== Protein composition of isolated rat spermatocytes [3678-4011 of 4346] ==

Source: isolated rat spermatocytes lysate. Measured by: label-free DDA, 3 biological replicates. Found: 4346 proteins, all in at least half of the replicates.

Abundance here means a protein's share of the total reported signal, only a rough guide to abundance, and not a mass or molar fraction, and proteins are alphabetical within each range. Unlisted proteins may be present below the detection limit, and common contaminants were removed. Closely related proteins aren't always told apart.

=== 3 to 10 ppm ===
Agk (Acylglycerol kinase); Akap10 (A-kinase-anchoring protein 10); Arhgef17 (Uncharacterized protein); Arid1a (AT-rich interaction domain 1A); Arpc5l (Actin-related protein 2/3 complex subunit 5-like protein); Basp1 (Brain acid soluble protein 1); C1qbp (Complement component 1 Q subcomponent-binding protein, mitochondrial); Cd2bp2 (CD2 antigen (Cytoplasmic tail) binding protein 2 (Predicted), isoform CRA_a); Cdk11b (Cyclin-dependent kinase 11B); Cdk2 (Cyclin-dependent kinase 2); Cfap161 (Cilia and flagella-associated protein 161); Cyld (40S ribosomal protein S3a); Cyp4f17 (Cytochrome P450, family 4, subfamily f, polypeptide 17); Dap3 (Death-associated protein 3); Elmo1 (Engulfment and cell motility 1); Ercc2 (ERCC excision repair 2, TFIIH core complex helicase subunit); Fabp5 (Fatty acid-binding protein 5); Fndc3b (Fibronectin type III domain-containing 3B); Galnt2 (Polypeptide N-acetylgalactosaminyltransferase); Gar1 (H/ACA ribonucleoprotein complex subunit 1); Gm1141 (PAS domain containing repressor 1); Gna11 (Guanine nucleotide binding protein, alpha 11); Grb2 (Growth factor receptor-bound protein 2).
Gtsf1 (Gametocyte specific factor 1); Haus5 (HAUS augmin-like complex, subunit 5); Hdac3 (Histone deacetylase 3); Inpp5b (Inositol polyphosphate-5-phosphatase B); Kank2 (KN motif and ankyrin repeat domain-containing protein 2); Krt18 (Keratin, type I cytoskeletal 18); Lclat1 (Lysocardiolipin acyltransferase 1); Lgals7 (Galectin); Liat1 (Ligand of ATE1); LOC100359539 (Uncharacterized protein); LOC289035 (Similar to UDP-N-acetylglucosamine:a-1,3-D-mannoside beta-1,4-N-acetylgluco); LOC688320 (RCG34484, isoform CRA_a); Luzp1 (Leucine zipper protein 1); Map7d2 (MAP7 domain-containing protein 2); Med24 (Mediator of RNA polymerase II transcription subunit 24); Mfap1a (Microfibrillar-associated protein 1A); Mob3a (MOB kinase activator 3A); Mrps23 (Mitochondrial ribosomal protein S23); Mrps28 (Mitochondrial ribosomal protein S28); Mrps7 (Small ribosomal subunit protein uS7m); Mrps9 (Mitochondrial ribosomal protein S9); Mtdh (Protein LYRIC); Nadk2 (NAD kinase 2, mitochondrial).
ND1 (NADH-ubiquinone oxidoreductase chain 1); Ndufc2 (NADH dehydrogenase [ubiquinone] 1 subunit C2); Nt5dc3 (5'-nucleotidase domain-containing 3); Nup43 (LOC683983 protein); Orc2 (Origin recognition complex subunit 2); Parn (Poly(A)-specific ribonuclease); Pdlim3 (PDZ and LIM domain 3, isoform CRA_a); Pgghg (RCG48466, isoform CRA_a); Phf5a (PHD finger protein 5A); Pin4 (Peptidyl-prolyl cis-trans isomerase); Polr2f (DNA-directed RNA polymerases I, II, and III subunit RPABC2); Pop1 (POP1 homolog, ribonuclease P/MRP subunit); Ppp1r21 (Protein phosphatase 1, regulatory subunit 21); Ppp4r4 (Protein phosphatase 4, regulatory subunit 4); Ppwd1 (Peptidylprolyl isomerase domain and WD repeat containing 1 (Predicted)); Prkacb (cAMP-dependent protein kinase catalytic subunit beta); Prpf38a (PRP38 pre-mRNA processing factor 38 (Yeast) domain containing A (Predicted), isoform CRA_b); Ptrf (Polymerase I and transcript release factor); Pum1 (Pumilio RNA-binding family member 1); Rbm12 (Copine-1-like); Rbm6 (RNA-binding motif protein 6); Rbm8a (RNA-binding protein 8A); Retsat (All-trans-13,14-dihydroretinol saturase, isoform CRA_b).
RGD1309594 (Similar to RIKEN cDNA 1810043G02); Rnf114 (E3 ubiquitin-protein ligase RNF114); Rpl30 (Large ribosomal subunit protein eL30); Rpl38 (Large ribosomal subunit protein eL38); Rpl39l (LOC497860 protein); Rrp1b (Ribosomal RNA-processing 1B); Scai (Protein SCAI); Scyl1 (N-terminal kinase-like protein); Sde2 (Protein SDE2 homolog); Sec23b (Sec23 homolog B, coat complex II component); Snx9 (Sorting nexin); Spen (Spen family transcriptional repressor); Srpk2 (SRSF protein kinase 2); Stau1 (Stau1 protein); Stk10 (Serine/threonine-protein kinase 10); Stxbp6 (Syntaxin-binding protein 6); Taf15 (TATA-box-binding protein-associated factor 15); Thbs1 (Thrombospondin 1); Thoc3 (THO complex 3); Tom1l2 (Target of myb1-like 2 membrane-trafficking protein); Tpi1 (Triosephosphate isomerase); Tubb2b (Tubulin beta-2B chain); Uap1l1 (UDP-N-acetylglucosamine pyrophosphorylase 1-like 1).
Upf3a (RCG43312); Uqcr10 (Uncharacterized protein); Ythdf1 (YTH N(6)-methyladenosine RNA-binding protein 1); Zfp362 (Similar to Cas-associated zinc finger protein (Predicted), isoform CRA_b); Zranb2 (Zinc finger Ran-binding domain-containing protein 2).

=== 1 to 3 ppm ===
Acox3 (Peroxisomal acyl-coenzyme A oxidase 3); Actb (Actin, cytoplasmic 1); Actg1 (Actin, cytoplasmic 2); Agfg2 (ArfGAP with FG repeats 2); Agl (Amylo-1, 6-glucosidase, 4-alpha-glucanotransferase (Glycogen debranching enzyme, glycogen storage disease type III) (Predicted), isoform CRA_a); Ankrd17 (Ankyrin repeat domain 17); Anxa7 (Annexin); Ap1s1 (Adaptor protein complex AP-1, sigma 1 (Predicted), isoform CRA_b); Arfgef1 (Brefeldin A-inhibited guanine nucleotide-exchange protein 1); Arfip1 (ADP-ribosylation factor interacting protein 1, isoform CRA_b); Arhgef11 (Rho guanine nucleotide exchange factor 11); Ash2l (ASH2-like histone lysine methyltransferase complex subunit); Atg5 (Autophagy protein 5); Atp1b3 (Sodium/potassium-transporting ATPase subunit beta-3); B4galt7 (Beta-1,4-galactosyltransferase 7); Boll (Boule homolog, RNA-binding protein).
Bre (BRCA1-A complex subunit BRE); Bri3bp (Bri3 binding protein); Brix1 (Ribosome biogenesis protein BRX1 homolog); Cav1 (Caveolin-1); Ccnt1 (Cyclin T1); Celf2 (CUGBP Elav-like family member 2); Cenpq (Centromere protein Q); Comtd1 (Catechol-O-methyltransferase domain containing 1 (Predicted), isoform CRA_a); Coq5 (2-methoxy-6-polyprenyl-1,4-benzoquinol methylase, mitochondrial); Coro1c (Coronin); Cpne3 (Copine 3); Cpsf4 (Cleavage and polyadenylation specificity factor subunit 4); Crip2 (Cysteine-rich protein 2); Cspg4 (Chondroitin sulfate proteoglycan 4); Cst13 (Cystatin); Cwc27 (Peptidyl-prolyl cis-trans isomerase CWC27 homolog).
Cyhr1 (Cysteine and histidine-rich protein 1); Cyp27a1 (RCG24013, isoform CRA_a); Dab2 (Disabled homolog 2); Dag1 (Dystroglycan 1); Ddx24 (DEAD (Asp-Glu-Ala-Asp) box polypeptide 24); Derl1 (Derlin); Dhrs1 (Dehydrogenase/reductase (SDR family) member 1); Dhrs4 (Dehydrogenase/reductase SDR family member 4); Dis3l2 (DIS3-like exonuclease 2); Dlg1 (Disks large homolog 1); Dlgap4 (Disks large-associated protein 4); Dnai2 (Dynein axonemal intermediate chain 2); Dnajb13 (DnaJ (Hsp40) related, subfamily B, member 13); Drc7 (Dynein regulatory complex subunit 7); Dtx3l (Deltex E3 ubiquitin ligase 3L); Dynlrb1 (Dynein light chain roadblock-type 1).
Egr1 (Early growth response protein); Elavl2 (ELAV-like protein); Entpd4 (Ectonucleoside triphosphate diphosphohydrolase 4); Epb41 (Erythrocyte membrane protein band 4.1); Epn3 (Epsin-3); Eps8 (Epidermal growth factor receptor kinase substrate 8); Exd2 (Exdl2 protein); Exosc6 (Exosome component 6); Fam135a (Family with sequence similarity 135, member A); Fam162a (Protein FAM162A); Fam175a (BRCA1-A complex subunit Abraxas); Fam76b (Family with sequence similarity 76, member B); Far1 (Fatty acyl-CoA reductase); Farp1 (FERM, ARHGEF and pleckstrin domain-containing protein 1); Fbn1 (Fibrillin 1); Fbxo3 (F-box only protein 3).
Fhl5 (Four and a half LIM domains protein 5); Flad1 (Flavin adenine dinucleotide synthetase 1); Flcn (Folliculin); Fscn1 (Fascin); Fto (Alpha-ketoglutarate-dependent dioxygenase FTO); Fundc2 (FUN14 domain-containing 2); Fut8 (Alpha-(1,6)-fucosyltransferase); Fv1 (Friend virus susceptibility 1); Gaa (Lysosomal alpha-glucosidase); Galc (Galactosylceramidase); Gins3 (GINS complex subunit 3); Gins4 (DNA replication complex GINS protein SLD5); Glipr2 (GLI pathogenesis-related 2); Gnb1 (Guanine nucleotide-binding protein G(I)/G(S)/G(T) subunit beta-1); Gnl3 (Guanine nucleotide-binding protein-like 3); Golim4 (Golgi integral membrane protein 4).
Gpam (Glycerol-3-phosphate acyltransferase 1, mitochondrial); Gpatch11 (G patch domain-containing 11); Gsk3b (Glycogen synthase kinase 3 beta, isoform CRA_b); Gtf2h2 (General transcription factor IIH subunit 2); Gtf3c4 (General transcription factor IIIC subunit 4); Habp4 (Intracellular hyaluronan-binding protein 4); Heatr1 (HEAT repeat-containing 1); Hmg20a (High mobility group 20A); Hmgb3 (High mobility group box 3); Igf2bp2 (Insulin-like growth factor 2 mRNA-binding protein 2); Ik (Protein Red); Impdh1 (Inosine-5'-monophosphate dehydrogenase); Inf2 (Uncharacterized protein); Ints9 (Integrator complex subunit 9); Ipo11 (Importin 11); Isy1 (Pre-mRNA-splicing factor ISY1 homolog).
Klc1 (Kinesin light chain 1); Lama2 (Laminin subunit alpha 2); Lamb2 (Laminin subunit beta-2); Las1l (LAS1-like, ribosome biogenesis factor); Lgals8 (Galectin); LOC100361838 (Small nuclear ribonucleoprotein E); LOC100363125 (Histone H2A); LOC100911840 (DNA-directed RNA polymerases I, II, and III subunit RPABC5-like); Lonp2 (Lon protease homolog 2, peroxisomal); Lpgat1 (Lysophosphatidylglycerol acyltransferase 1); Lrrc1 (Leucine-rich repeat-containing 1); Lyn (Tyrosine-protein kinase Lyn); Maged2 (Putative MAGE-like protein); Magoh (Protein mago nashi homolog); Man1a2 (alpha-1,2-Mannosidase); Mbd3 (Mbd3 protein).
Mecp2 (Methyl-CpG-binding protein 2); Metap1 (Methionine aminopeptidase); Mgat2 (Alpha-1,6-mannosyl-glycoprotein 2-beta-N-acetylglucosaminyltransferase); mrpl11 (Mitochondrial ribosomal protein L11); Mrpl14 (Large ribosomal subunit protein uL14m); Mrpl17 (Large ribosomal subunit protein bL17m); Mrpl18 (Mitochondrial ribosomal protein L18); Mrpl39 (Mitochondrial ribosomal protein L39); Mrpl4 (Mitochondrial ribosomal protein L4); Mrpl41 (Large ribosomal subunit protein mL41); Mrpl46 (Large ribosomal subunit protein mL46); Mrpl55 (Mitochondrial ribosomal protein L55); Mrps24 (Mitochondrial ribosomal protein S24); Mrps26 (Small ribosomal subunit protein mS26); Msi1 (RNA-binding protein Musashi homolog 1); Mtap (S-methyl-5'-thioadenosine phosphorylase).
Ncaph (Condensin complex subunit 2); Ncbp3 (Nuclear cap-binding subunit 3); Nfxl1 (Nuclear transcription factor, X-box-binding-like 1); Nol6 (Nucleolar protein 6); Nop9 (NOP9 nucleolar protein); Nsun4 (5-methylcytosine rRNA methyltransferase NSUN4); Nudt14 (Nudix (Nucleoside diphosphate linked moiety X)-type motif 14 (Predicted)); Ogt (O-linked N-acetylglucosamine (GlcNAc) transferase (UDP-N-acetylglucosamine:polypeptide-N-acetylglucosaminyl transferase), isoform CRA_a); Orc3 (Origin recognition complex subunit 3); Pabpc4 (Polyadenylate-binding protein); Pank3 (Pantothenate kinase 3); Parp12 (Poly (ADP-ribose) polymerase family, member 12); Paxbp1 (PAX3 and PAX7-binding protein 1); Pbxip1 (Pre-B-cell leukemia transcription factor-interacting protein 1); Pfn2 (Profilin); Phf8 (PHD finger protein 8).
Pip4k2c (Phosphatidylinositol 5-phosphate 4-kinase type-2 gamma); Plin2 (Perilipin); Pogz (Pogo transposable element with ZNF domain); Polr1d (RCG42593, isoform CRA_a); Polr2c (Polymerase (RNA) II (DNA directed) polypeptide C, 33kDa); Polr2j (Polymerase (RNA) II (DNA directed) polypeptide J (Predicted)); Ppp1r9b (Neurabin-2); Prps1l1 (Phosphoribosyl pyrophosphate synthetase 1-like 1); Psmd4 (26S proteasome subunit S5a); PVR (Poliovirus receptor); Pym1 (PYM homolog 1, exon junction complex-associated factor); Rab31 (Ras-related protein Rab-31); Racgap1 (Rac GTPase-activating protein 1); Rap1b (Ras-related protein Rap-1b); Rbbp5 (RB-binding protein 5, histone lysine methyltransferase complex subunit); Rbbp9 (Serine hydrolase RBBP9).
Rbm28 (RNA binding motif protein 28 (Predicted), isoform CRA_b); Rbm33 (RNA-binding motif protein 33); Rbm44 (RNA-binding protein 44); Rbmx (RNA-binding motif protein, X chromosome); Rcn2 (Reticulocalbin-2); Rcor2 (REST corepressor 2); Rdh14 (Retinol dehydrogenase 14 (all-trans/9-cis/11-cis)); Renbp (N-acylglucosamine 2-epimerase); Reps2 (Uncharacterized protein); RGD1560203 (Ferritin); Rhbdd1 (Rhomboid-related protein 4); Rnf25 (Ring finger protein 25); Rpl27a (Large ribosomal subunit protein uL15); Rpl39 (Uncharacterized protein); Rplp1 (Large ribosomal subunit protein P1); Rpp30 (Ribonuclease P/MRP subunit p30).
Rps29 (Small ribosomal subunit protein uS14); Rrp9 (RNA, U3 small nucleolar interacting protein 2 (Predicted), isoform CRA_a); Rsrc2 (Arginine/serine-rich coiled-coil protein 2); RT1.A1(f) (RT1.A1(F) protein); Rtf2 (Replication termination factor 2); S100a6 (Protein S100); Sec13 (Protein SEC13 homolog); Sec24d (Sec24d protein); Sept6 (Septin 6); Sept8 (Septin-8); Sfswap (Splicing factor, suppressor of white-apricot homolog); Shtn1 (Shootin-1); Slc25a26 (Solute carrier family 25 member 26); Slc35a1 (Solute carrier family 35 member A1); Slc9a1 (Sodium/hydrogen exchanger 1); Slirp (RCG20695, isoform CRA_b).
Smarcc2 (SWI/SNF-related, matrix-associated, actin-dependent regulator of chromatin, subfamily c, member 2); Smarcd2 (SWI/SNF-related matrix-associated actin-dependent regulator of chromatin subfamily D member 2); Smndc1 (Survival of motor neuron-related-splicing factor 30); Sntb2 (Syntrophin, beta 2); Soat1 (O-acyltransferase); Spats2l (SPATS2-like protein); Sptlc2 (Serine palmitoyltransferase, long chain base subunit 2); Srp9 (Signal recognition particle 9 kDa protein); Srsf4 (Serine and arginine-rich-splicing factor 4); Syncrip (Heterogeneous nuclear ribonucleoprotein Q); Tab1 (TGF-beta activated kinase 1/MAP3K7 binding protein 1); Tapbp (TAP binding protein); Tbp (TATA box binding protein); Tctex1d2 (RCG52991, isoform CRA_a); Tesb (Tesb protein); Thoc1 (THO complex subunit 1).
Tln2 (Talin 2); Tmem5 (Transmembrane protein 5); Tomm20 (Mitochondrial import receptor subunit TOM20 homolog); Tp53bp1 (Tumor protein p53-binding protein 1); Trim27 (Trim27 protein); Trim5 (Uncharacterized protein); Trir (Telomerase RNA component interacting RNase); Trmt112 (Similar to RIKEN cDNA 0610038D11 (Predicted), isoform CRA_b); Trove2 (TROVE domain family, member 2); U2af1 (RCG60540, isoform CRA_a); Uba1y (Ubiquitin-activating enzyme, Chr Y); Ube2e3 (Ubiquitin-conjugating enzyme E2E 3); Ube3c (Ubiquitin protein ligase E3C); Ugdh (UDP-glucose 6-dehydrogenase); UGT1 (UDP-glucuronosyltransferase); Uhrf1 (E3 ubiquitin-protein ligase UHRF1).
Unc45a (Protein unc-45 homolog A); Upf3b (UPF3 regulator of nonsense transcripts homolog B (Yeast) (Predicted)); Usp3 (Ubiquitinyl hydrolase 1); Usp42 (Ubiquitin carboxyl-terminal hydrolase 42); Vamp4 (Vesicle-associated membrane protein 4); Vars2 (Valine--tRNA ligase, mitochondrial); Vasp (Vasodilator-stimulated phosphoprotein); Wdr34 (WD repeat domain 34); Yy1 (Transcription factor YY1); Zc3hav1 (Zinc finger CCCH-type antiviral protein 1); Zfp512 (Zinc finger protein 512); Zfp91 (Zinc finger protein 91); Zfpl1 (RCG47159, isoform CRA_a).